Apolipoprotein B mRNA-editing enzyme, catalytic polypeptide-like 2a (apobec2a) in Danio rerio

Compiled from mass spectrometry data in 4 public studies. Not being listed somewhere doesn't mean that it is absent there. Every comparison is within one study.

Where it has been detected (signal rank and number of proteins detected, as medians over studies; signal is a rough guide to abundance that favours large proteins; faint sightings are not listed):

  larval trunk — rank 1300 of 5700 (1 study)
  ventricle — rank 1300 of 5000 (1 study)
  atrium — rank 1300 of 5300 (1 study)
  heart — rank 820 of 1200 (1 study)
  larva — rank 3400 of 6000 (1 study)